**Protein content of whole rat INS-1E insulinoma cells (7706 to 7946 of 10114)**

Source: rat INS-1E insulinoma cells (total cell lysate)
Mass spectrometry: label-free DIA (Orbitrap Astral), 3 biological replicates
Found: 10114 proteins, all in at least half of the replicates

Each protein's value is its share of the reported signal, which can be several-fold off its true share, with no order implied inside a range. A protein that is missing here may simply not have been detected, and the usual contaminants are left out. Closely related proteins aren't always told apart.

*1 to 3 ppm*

| gene | accession | description |
| --- | --- | --- |
| Ablim1 | F1LWK7 | Actin-binding LIM protein 1 |
| Acvr1c | P70539 | Activin receptor type-1C |
| Adam23 | A0A8I6AMQ9 | ADAM metallopeptidase domain 23 |
| Adgrb2 | A0A0G2K6N2 | Adhesion G protein-coupled receptor B2 |
| Adgrl1 | O88917 | Adhesion G protein-coupled receptor L1 |
| Adgrl3 | Q9Z173 | Adhesion G protein-coupled receptor L3 |
| Adss1 | M0R629 | Adenylosuccinate synthetase isozyme 1 |
| Alas1 | P13195 | 5-aminolevulinate synthase, non-specific, mitochondrial |
| Aldh2 | F1LN88 | aldehyde dehydrogenase (NAD(+)) |
| Als2 | P0C5Y8 | Alsin |
| Anapc10 | A6IYH7 | Anaphase-promoting complex subunit 10 |
| Ankrd10 | A0A8I6AA84 | Ankyrin repeat domain 10 |
| Ankrd12 | A0A8I5ZN78 | Ankyrin repeat domain 12 |
| Ankrd27 | A0A8I5ZNY3 | Ankyrin repeat domain 27 |
| Ap5z1 | A0A0G2JYJ5 | Adaptor related protein complex 5 subunit zeta 1 |
| Arel1 | D3ZVC4 | Apoptosis-resistant E3 ubiquitin protein ligase 1 |
| Arhgap22 | A0A8I6APD0 | Rho GTPase activating protein 22 |
| Arhgap23 | F1M2D4 | Rho GTPase activating protein 23 |
| Arhgap8 | Q6AYD8 | Rho GTPase activating protein 8 |
| Arhgef10 | M0R3X3 | Rho guanine nucleotide exchange factor 10 |
| Arhgef2 | A0A0G2K0V4 | Rho guanine nucleotide exchange factor 2 |
| Arhgef3 | D4A1J1 | Rho guanine nucleotide exchange factor 3 |
| Arid4a | A0A0G2K094 | AT-rich interactive domain-containing protein 4A |
| Asphd1 | D3ZWE1 | Aspartate beta-hydroxylase domain containing 1 |
| Azi2 | F1LQL4 | 5-azacytidine-induced protein 2 |
| Banp | A6IZQ7 | Protein BANP |
| Barhl1 | P63156 | BarH-like 1 homeobox protein |
| Blnk | Q4KM52 | B-cell linker protein |
| Brip1 | A0A0G2K475 | DNA 5'-3' helicase |
| Brms1 | Q5M7T3 | Breast cancer metastasis-suppressor 1 homolog |
| Btbd2 | F1M311 | BTB domain containing 2 |
| Btrc | A0A8I5ZWB9 | Beta-transducin repeat containing E3 ubiquitin protein ligase |
| C4h2orf68 | A0A8I6AJH9 | Similar to human chromosome 2 open reading frame 68 |
| C5h9orf85 | A0ABK0LTL3 | Uncharacterized protein |
| Cacna1d | E9PT50 | Voltage-dependent L-type calcium channel subunit alpha |
| Ccnd3 | Q5U321 | G1/S-specific cyclin-D3 |
| Cdin1 | A0ABK0LF92 | CDAN1-interacting nuclease 1 |
| Cdk10 | G3V814 | Cyclin-dependent kinase 10 |
| Cdkn1a | A0ABK0LKC2 | Cyclin-dependent kinase inhibitor 1A |
| Cep162 | Q4KLH6 | Centrosomal protein of 162 kDa |
| Cep43 | Q4V7C1 | Centrosomal protein 43 |
| Cep72 | D3ZVQ1 | Centrosomal protein of 72 kDa |
| Clcn6 | D4A3H5 | Chloride channel protein |
| Clk4 | A0A8I5ZNT1 | dual-specificity kinase |
| Cmc1 | D3ZTN2 | COX assembly mitochondrial protein |
| Cntnap1 | P97846 | Contactin-associated protein 1 |
| Coq10b | Q5I0I9 | Coenzyme Q-binding protein COQ10 homolog B, mitochondrial |
| Crip2 | P36201 | Cysteine-rich protein 2 |
| Cryzl2 | B0BNC9 | Quinone oxidoreductase-like protein 2 |
| Ctdsp2 | A0ABK0LR93 | protein-serine/threonine phosphatase |
| Cttnbp2 | Q2IBD4 | Cortactin-binding protein 2 |
| Cygb | Q921A4 | Cytoglobin |
| Cyp4f17 | A0A8J8Y394 | Cytochrome P450, family 4, subfamily f, polypeptide 39 |
| Dact2 | D3ZSK6 | Dishevelled-binding antagonist of beta-catenin 2 |
| Dact3 | M0R4J7 | Dishevelled-binding antagonist of beta-catenin 3 |
| Dipk1b | Q5FVL3 | Divergent protein kinase domain 1B |
| Dmtf1 | Q66HG1 | Cyclin-D-binding Myb-like transcription factor 1 |
| Dolpp1 | A0ABK0KX86 | Dolichyldiphosphatase |
| Dtwd1 | Q6AYF5 | tRNA-uridine aminocarboxypropyltransferase 1 |
| Dyrk1b | A0A0G2KAP6 | dual-specificity kinase |
| Egfr | A0A8I5ZQB9 | Receptor protein-tyrosine kinase |
| Elovl4 | D4ACH5 | Elongation of very long chain fatty acids protein 4 |
| Epb41l5 | Q5FVG2 | Band 4.1-like protein 5 |
| Ercc6l2 | A0ABK0M9B1 | ERCC excision repair 6 like 2 |
| Evpl | A0A8I6GI96 | Envoplakin |
| Fam117b | F1M8D5 | Family with sequence similarity 117, member B |
| Fam83d | D4ABG0 | Family with sequence similarity 83, member D |
| Fbxw8 | A0A8L2R0H0 | F-box/WD repeat-containing protein 8 |
| Fchsd2 | A0A0G2K219 | F-BAR and double SH3 domains protein 2 |
| Fgf12 | P61150 | Fibroblast growth factor 12 |
| Fhl3 | A0A8I5ZYD8 | Four and a half LIM domains protein 3 |
| Ficd | Q6AY47 | Protein adenylyltransferase FICD |
| Fzr1 | B1WCA1 | Fizzy and cell division cycle 20 related 1 |
| Gan | A0ABK0LN48 | Gigaxonin |
| Garre1 | A0A8J8XFB5 | Granule associated Rac and RHOG effector 1 |
| Gdf15 | G3V8K5 | Growth/differentiation factor 15 |
| Gfod1 | A0ABK0L8X2 | Gfo/Idh/MocA-like oxidoreductase domain containing 1 |
| Gpbp1 | A6I5M9 | Vasculin |
| Gpc6 | A0ABK0M181 | Glypican 6 |
| Gtpbp3 | Q5PQQ1 | 5-taurinomethyluridine-[tRNA] synthase subunit GTPB3, mitochondrial |
| Gtpbp8 | Q5BK22 | GTP-binding protein 8 |
| Gtse1 | A0A8I6GJ39 | G-2 and S-phase expressed 1 |
| Gys1 | A2RRU1 | Glycogen [starch] synthase, muscle |
| Haus6 | A0A0G2K4Y6 | HAUS augmin like complex subunit 6 |
| Hgsnat | A0A8I5ZT54 | Heparan-alpha-glucosaminide N-acetyltransferase |
| Hmgxb3 | F1MAL8 | HMG-box containing 3 |
| Homez | Q8K3E9 | Homeobox and leucine zipper protein Homez |
| Hoxc10 | G3V815 | Homeobox protein Hox-C10 |
| Iglon5 | A0ABK0LA63 | IgLON family member 5 |
| Igsf1 | Q925N6 | Immunoglobulin superfamily member 1 |
| Ikzf5 | D3ZBK4 | Zinc finger protein Pegasus |
| Il1rap | F1M9B9 | Interleukin-1 receptor accessory protein |
| Ing1 | A0ABK0LZG1 | Inhibitor of growth protein |
| Itpr2 | A0ABK0L0M5 | Inositol 1,4,5-trisphosphate receptor |
| Jtb | O88823 | Protein JTB |
| Kctd13 | A6I9J0 | PDIP1 |
| Kctd15 | A0A0G2K9K3 | Potassium channel tetramerization domain containing 15 |
| Kiaa0232 | A0A8I6A9Y3 | KIAA0232 homolog |
| Kif21b | F1M5N7 | Kinesin-like protein KIF21B |
| Klc3 | Q68G30 | Kinesin light chain 3 |
| Klhl15 | D3ZA50 | Kelch-like protein 15 |
| Klhl7 | Q5XHZ6 | Kelch-like protein 7 |
| Krcc1 | Q5PPL1 | Lysine-rich coiled-coil protein 1 |
| Lamc1 | F1MAA7 | Laminin subunit gamma-1 |
| Leng1 | D3ZER8 | Leukocyte receptor cluster member 1 |
| Lgr4 | Q9Z2H4 | Leucine-rich repeat-containing G-protein coupled receptor 4 |
| Lipt1 | A0A8I5ZRJ8 | Lipoyl amidotransferase LIPT1, mitochondrial |
| Lipt2 | D3Z9Z2 | Octanoyl-[acyl-carrier-protein]:protein N-octanoyltransferase LIPT2, mitochondrial |
| LOC102551819 | A0A8I6A0H2 | U3 small nucleolar RNA-associated protein 14 homolog B-like |
| Lrif1 | F1LMD4 | Ligand dependent nuclear receptor interacting factor 1 |
| Lrrc1 | G3V6R4 | Leucine-rich repeat-containing protein 1 |
| Lrrc14 | A0A0G2JUP6 | Leucine-rich repeat-containing protein 14 |
| Lrrc75a | A0ABK0MAP6 | Leucine rich repeat containing 75A |
| Mak | P20793 | Serine/threonine-protein kinase MAK |
| Map3k12 | Q63796 | Mitogen-activated protein kinase kinase kinase 12 |
| Mapkbp1 | D3ZSY0 | Mitogen activated protein kinase binding protein 1 |
| Marveld2 | A0ABK0L7U1 | MARVEL domain containing 2 |
| Mbtd1 | A0A8I5Y128 | Mbt domain containing 1 |
| Mcm9 | K3W4U8 | DNA helicase MCM9 |
| Mecom | A0A8I6GM83 | MDS1 and EVI1 complex locus |
| Med13l | F1LZT8 | Mediator of RNA polymerase II transcription subunit 13 |
| Mpv17l2 | D4A9N8 | MPV17 mitochondrial inner membrane protein like 2 |
| Msantd4 | Q501L3 | Myb/SANT-like DNA-binding domain-containing protein 4 |
| Naa40 | D3ZZQ5 | N-alpha-acetyltransferase 40 |
| Ngrn | Q3T1H2 | Neugrin |
| Nos1ap | O54960 | Carboxyl-terminal PDZ ligand of neuronal nitric oxide synthase protein |
| Nprl3 | A0A8I6AV56 | GATOR complex protein NPRL3 |
| Nsl1 | A0A8I5ZLI9 | NSL1 component of MIS12 kinetochore complex |
| Nsun6 | B1WC69 | NOP2/Sun RNA methyltransferase 6 |
| Nudt15 | A0ABK0M3I2 | Nudix hydrolase 15 |
| Nuf2 | Q6AYL9 | Kinetochore protein Nuf2 |
| Nufip1 | Q641W3 | FMR1-interacting protein NUFIP1 |
| Osbp2 | D3ZHG4 | Oxysterol-binding protein |
| Ostm1 | Q4QQU9 | Osteoclastogenesis associated transmembrane protein 1 |
| Ovol2 | A0A8I6GIM7 | Ovo-like zinc finger 2 |
| Oxtr | P70536 | Oxytocin receptor |
| P2ry1 | P49651 | P2Y purinoceptor 1 |
| Pacsin3 | A0A0G2JXX4 | Protein kinase C and casein kinase substrate in neurons 3 |
| Pak6 | A0ABK0LCF1 | non-specific serine/threonine protein kinase |
| Pard6g | A0ABK0M1M4 | Par-6 family cell polarity regulator gamma |
| Pbx2 | A0ABZ3NN70 | PBX homeobox 2 |
| Pcsk5 | P41413 | Proprotein convertase subtilisin/kexin type 5 |
| Pdss1 | M0R6Q9 | All trans-polyprenyl-diphosphate synthase PDSS1 |
| Per1 | Q8CHI5 | Period circadian protein homolog 1 |
| Pfn3 | M0RCP6 | Profilin-3 |
| Phkg2 | P31325 | Phosphorylase b kinase gamma catalytic chain, liver/testis isoform |
| Phlda1 | Q9QZA1 | Pleckstrin homology-like domain family A member 1 |
| Phtf1 | F1M8G0 | Protein PHTF1 |
| Pip5k1a | D3ZSI8 | Phosphatidylinositol 4-phosphate 5-kinase type-1 alpha |
| Pla2g7 | A0A8I6GE94 | Platelet-activating factor acetylhydrolase |
| Plk5 | D3ZY07 | Polo-like kinase 5 |
| Pms2 | A0A0G2JW47 | PMS1 homolog 2, mismatch repair system component |
| Pnpla2 | P0C548 | Patatin-like phospholipase domain-containing protein 2 |
| Polr2m | Q91XQ4 | DNA-directed RNA polymerase II subunit GRINL1A |
| Polrmt | A0A8I5Y8F7 | DNA-directed RNA polymerase |
| Ppp1r3f | A0A8I6AHW4 | Protein phosphatase 1, regulatory subunit 3F |
| Prdm15 | A0A8I5ZYR1 | PR/SET domain 15 |
| Prickle1 | Q71QF9 | Prickle-like protein 1 |
| Prkn | Q9JK66 | E3 ubiquitin-protein ligase parkin |
| Prlr | P05710 | Prolactin receptor |
| Prmt6 | D4A307 | Protein arginine N-methyltransferase 6 |
| Prr36 | D3ZUH5 | Proline rich 36 |
| Psrc1 | Q3KR66 | Proline/serine-rich coiled-coil protein 1 |
| Ptdss2 | B2GV22 | Phosphatidylserine synthase 2 |
| Ptrh1 | D3ZI43 | peptidyl-tRNA hydrolase |
| Rab43 | Q53B90 | Ras-related protein Rab-43 |
| Rab8b | P70550 | Ras-related protein Rab-8B |
| Rassf3 | D4ACL6 | Ras association domain-containing protein 3 |
| Rbm11 | D3ZQ24 | RNA binding motif protein 11 |
| Rbm48 | Q561R3 | RNA-binding protein 48 |
| Rccd1 | A0ABK0LYV3 | RCC1 domain containing 1 |
| Recql4 | A0ABK0L7P8 | DNA 3'-5' helicase |
| Rnf139 | B1WC23 | E3 ubiquitin-protein ligase RNF139 |
| Rnf167 | Q5XIL0 | E3 ubiquitin-protein ligase RNF167 |
| Rpgr | A0A8I6AFA8 | X-linked retinitis pigmentosa GTPase regulator |
| Rpusd4 | Q4QQT0 | Pseudouridylate synthase RPUSD4, mitochondrial |
| Saraf | Q6AYN2 | Store-operated calcium entry-associated regulatory factor |
| Scn3b | Q9JK00 | Sodium channel regulatory subunit beta-3 |
| Sde2 | Q5BJN8 | UBL fusion protein SDE2 |
| Sdhaf3 | Q6TUF2 | Succinate dehydrogenase assembly factor 3, mitochondrial |
| Serinc2 | Q4FZV1 | Serine incorporator 2 |
| Setd5 | A0A8I5ZVR7 | SET domain containing 5 |
| Sfxn2 | A0A8I6G419 | Sidoreflexin |
| Sik2 | E9PSK5 | non-specific serine/threonine protein kinase |
| Slc12a6 | G3V6N7 | Solute carrier family 12, member 6 |
| Slc23a2 | Q9WTW8 | Solute carrier family 23 member 2 |
| Slc25a39 | Q4V8K4 | Mitochondrial glutathione transporter SLC25A39 |
| Slc29a1 | O54698 | Equilibrative nucleoside transporter 1 |
| Slc2a13 | Q921A2 | Proton myo-inositol cotransporter |
| Slc6a9 | P28572 | Sodium- and chloride-dependent glycine transporter 1 |
| Smpdl3b | Q4V7D9 | Acid sphingomyelinase-like phosphodiesterase |
| Snrnp48 | A0A8I6A3E2 | Small nuclear ribonucleoprotein U11/U12 subunit 48 |
| Snx10 | F7FI04 | Sorting nexin 10 |
| Spin4 | A0ABK0LFI7 | Spindlin family, member 4 |
| Srf | D3ZHH8 | Serum response factor |
| Srgap3 | F1M5M9 | SLIT-ROBO Rho GTPase-activating protein 3 |
| Synm | G3V9G5 | Synemin |
| Taf11 | Q5U1X0 | Transcription initiation factor TFIID subunit 11 |
| Tbc1d19 | A0A8I6ACT6 | TBC1 domain family, member 19 |
| Tbc1d7 | A0ABK0M1L8 | TBC1 domain family member 7 |
| Tcaim | A0A8L2Q1X7 | T cell activation inhibitor, mitochondrial |
| Tchp | D3ZY42 | Trichoplein keratin filament-binding protein |
| Tent5a | D3ZH34 | polynucleotide adenylyltransferase |
| Thsd7a | F1MA97 | Thrombospondin type-1 domain-containing protein 7A |
| Tmco6 | G3V979 | Transmembrane and coiled-coil domains 6 |
| Tmem120b | M0R6Y6 | Transmembrane protein 120B |
| Tmem175 | Q6AY05 | Endosomal/lysosomal proton channel TMEM175 |
| Tmem276 | P0DW88 | Transmembrane protein 276 |
| Tmem67 | P0C152 | Meckelin |
| Tnr | F1LQ63 | Tenascin-R |
| Topors | D3ZZE0 | RING-type E3 ubiquitin transferase |
| Tp53inp2 | G3V9L6 | Tumor protein p53 inducible nuclear protein 2 |
| Traf4 | B1WC90 | TNF receptor-associated factor |
| Trim41 | A0A8I6AF80 | Tripartite motif-containing 41 |
| Troap | D3ZLZ9 | Trophinin associated protein |
| Tspan14 | D4A0Z1 | Tetraspanin |
| Tstd2 | D4ADA5 | Thiosulfate sulfurtransferase/rhodanese-like domain-containing protein 2 |
| Tti2 | Q66H56 | TELO2-interacting protein 2 |
| Tysnd1 | B1H261 | Peroxisomal leader peptide-processing protease |
| Ulk3 | D3ZHP7 | Serine/threonine-protein kinase ULK3 |
| Upf3a | F7F115 | UPF3A, regulator of nonsense mediated mRNA decay |
| Usp12 | D0RB01 | Ubiquitin carboxyl-terminal hydrolase 12 |
| Usp31 | D3ZU27 | ubiquitinyl hydrolase 1 |
| Vdr | G3V744 | Vitamin D3 receptor |
| Zbtb39 | A0A8I6ARN3 | Zinc finger and BTB domain containing 39 |
| Zbtb43 | F7EZI5 | Zinc finger and BTB domain containing 43 |
| Zbtb45 | D4A1A3 | Zinc finger and BTB domain containing 45 |
| Zdhhc14 | Q2TGJ5 | Palmitoyltransferase |
| Zfp280d | A0A0G2JU78 | Zinc finger protein 280D |
| Zfp319 | D4AEC6 | Zinc finger protein 319 |
| Zfp438 | D4ACS2 | Zinc finger protein 438 |
| Zfp507 | D3ZYC1 | Zinc finger protein 507 |
| Zfp704 | A0A0G2K951 | Zinc finger protein 704 |
| Zfp715 | F1M700 | Zinc finger protein 715 |
| Zfp764 | D3ZM47 | Zinc finger protein 764 |
| Zfp874b | F1LVW4 | Zinc finger protein 58 |
| Zfp950l11 | A0A8I6AAI8 | Zinc finger protein 950 like 11 |
| Zfpl | A0A0G2JZA5 | Zinc finger protein like |
| Zfpm2 | D4A0R1 | Zinc finger protein ZFPM2 |
| Zmat1 | A0ABK0KYD7 | Zinc finger, matrin-type 1 |
| Znf467 | Q5RJR4 | Zinc finger protein 467 |